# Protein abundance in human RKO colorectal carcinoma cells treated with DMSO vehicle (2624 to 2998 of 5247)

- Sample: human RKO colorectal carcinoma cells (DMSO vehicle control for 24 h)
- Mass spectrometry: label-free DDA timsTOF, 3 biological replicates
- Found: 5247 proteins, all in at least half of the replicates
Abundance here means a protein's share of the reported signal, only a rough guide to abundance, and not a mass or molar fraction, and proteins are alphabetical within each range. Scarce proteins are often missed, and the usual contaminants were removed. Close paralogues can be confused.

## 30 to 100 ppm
- ABHD10
- ABR
- ACBD5
- ACOT1
- ACSF2
- ACSS2
- ACTR1B
- ADD1
- ADO
- ADPRS
- AFG2A
- AIFM2
- AKT1
- ALAS1
- ALDH16A1
- ALDH6A1
- ALKBH5
- ANKHD1
- AP3M1
- AP3S1
- APAF1
- APOE
- APRT
- ARAP1
- ARHGAP17
- ARHGAP31
- ARHGAP35
- ARIH1
- ARL6IP4
- ARL6IP5
- ARMC10
- ARPC5L
- ASH2L
- ATG3
- ATG4B
- ATG7
- ATP11A
- ATP1B1
- ATP5MF
- AURKA
- AXL
- BAIAP2L1
- BCKDK
- BCS1L
- BLM
- BRD7
- BUD13
- C1QBP
- CBLL1
- CBX2
- CCDC12
- CCDC88A
- CCDC93
- CD2BP2
- CD9
- CDC20
- CDC23
- CDC42BPB
- CDK17
- CDK6
- CDK7
- CEP97
- CGGBP1
- CHD8
- CHMP2B
- CHMP7
- CKMT1A
- CLNS1A
- CNOT10
- CNOT2
- CNPY2
- CNPY3
- COASY
- COG1
- COG3
- COG4
- COG5
- COIL
- COPE
- CPNE2
- CPSF4
- CTCF
- CTDSPL2
- CUSTOS
- CWC15
- CWC27
- CWF19L1
- CYB5R1
- DARS2
- DCAF7
- DCP1A
- DCTD
- DCUN1D1
- DCUN1D5
- DDX28
- DDX49
- DENND4C
- DERA
- DERL1
- DHPS
- DHRS7
- DHX57
- DLG5
- DMXL2
- DNAJB6
- DRG2
- DST
- DTD1
- DYNLL2
- EARS2
- EBP
- ECI1
- EIF2AK4
- EIF2B5
- ELMO2
- EML3
- EPB41L1
- EPN1
- ERGIC1
- ETFDH
- EXOC8
- FAHD1
- FAM114A2
- FDFT1
- FIS1
- FLYWCH2
- FN3K
- FN3KRP
- FNBP4
- FRG1
- FTSJ1
- FUNDC2
- GALK1
- GCAT
- GFM2
- GGA1
- GMIP
- GMPPA
- GNA11
- GNS
- GOPC
- GPCPD1
- HARS2
- HAUS3
- HERC4
- HLA-B
- HSPA13
- IFITM1
- IFT74
- IKBKB
- INTS11
- INTS4
- INTS7
- INTS9
- IRAK1
- ITSN2
- IVNS1ABP
- JMJD6
- JPT2
- KIAA1671
- KIF14
- KIF18B
- KIF3A
- KLHDC4
- KNOP1
- KNSTRN
- KRAS
- LAMTOR4
- LEO1
- LIMCH1
- LIN7C
- LYN
- LYPLA2
- MADD
- MAP2K2
- MAST4
- MBNL1
- MCCC1
- MCM10
- MCRIP2
- MEMO1
- MFHAS1
- MFN1
- MGMT
- MICAL1
- MIF
- MINK1
- MIOS
- MOCS3
- MRPL1
- MRPL2
- MRPL28
- MRPL40
- MRPL57
- MRPL58
- MRPS10
- MRPS27
- MRPS30
- MT2A
- MTHFS
- MTMR6
- MYADM
- MYO6
- NAPG
- NCK1
- NDUFA2
- NDUFA5
- NDUFA6
- NDUFA9
- NDUFAF4
- NDUFS7
- NEDD4
- NEK7
- NEK9
- NEMP1
- NEPRO
- NFRKB
- NHERF1
- NIF3L1
- NSRP1
- NTPCR
- NUDT9
- NUP43
- NUP62
- OCRL
- OSBPL11
- OSBPL2
- OTUD6B
- OXA1L
- P3H3
- PACS1
- PAK1IP1
- PARP14
- PARP2
- PCYOX1
- PDK3
- PDP1
- PDXP
- PGRMC1
- PHF5A
- PHF8
- PINX1
- PIP4K2C
- PIP5K1A
- PISD
- PITHD1
- PMVK
- POLD3
- POLR3E
- PON2
- PPA2
- PPIH
- PPIL2
- PPM1B
- PPP6C
- PRKAA1
- PRKACA
- PRKCD
- PROCR
- PTDSS1
- PTPN2
- PUS1
- PYM1
- QNG1
- QSER1
- RANBP9
- RASA2
- RBM33
- RCN1
- RFT1
- RGS4
- RHOC
- RIOK1
- RIOK2
- RIPK1
- RNASEH2B
- RNF169
- RNF6
- ROCK1
- RPAP1
- RPP38
- RPS19BP1
- RPS6KA3
- RSBN1L
- RSRC2
- RTRAF
- SAMD1
- SAP130
- SAP30BP
- SAR1B
- SCLY
- SCO1
- SCO2
- SEPTIN10
- SF3B5
- SH3BP2
- SHTN1
- SKIC8
- SKP1
- SLC16A3
- SLC29A1
- SLC35A2
- SLMAP
- SLU7
- SMAP2
- SMARCB1
- SMARCE1
- SMG9
- SMYD5
- SNRPF
- SPAG5
- SPAST
- SPCS3
- SPECC1L
- SPIN1
- SPTLC2
- SPTY2D1
- SQLE
- STAMBPL1
- STK39
- STRN4
- STX7
- SUN1
- SURF2
- TAF4
- TAF5
- TAF6L
- TAF8
- TAF9
- TAPBP
- TBC1D10B
- TBC1D9B
- TBCC
- TCAF1
- TCF25
- TDP1
- TGS1
- TIPRL
- TKFC
- TLK1
- TMEM41B
- TMLHE
- TNPO2
- TOPBP1
- TRAPPC3
- TSC2
- TUBGCP3
- TUT7
- UBE2D2
- UBE2E1
- UBE2V2
- UBE2Z
- UBE4B
- UBR2
- USP16
- USP48
- VIRMA
- VPS13A
- VPS53
- WDR11
- WDR55
- WDR6
- WNK2
- XPC
- XRCC4
- XRN1
- ZC3H8
- ZC3HC1
- ZMYM2
- ZMYM4
- ZMYND8
- ZNF148
- ZNF384
- ZNF593
- ZNHIT6